LOC107910752, phosphoglycerate mutase (2,3-diphosphoglycerate-independent) in Gossypium hirsutum

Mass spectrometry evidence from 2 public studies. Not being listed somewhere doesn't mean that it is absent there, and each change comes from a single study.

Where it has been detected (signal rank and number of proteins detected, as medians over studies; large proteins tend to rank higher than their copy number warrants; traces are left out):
- pollen, uninucleate microspore stage | #310 of 4400 (1 study)
- mature pollen | #420 of 4400 (1 study)
- pollen, tetrad stage | #600 of 4400 (1 study)
- pollen, binucleate microspore stage | #890 of 4500 (1 study)
- pollen | #390 of 810 (1 study)
- anther | #950 of 3100 (1 study)
- leaf | #1400 of 3000 (1 study)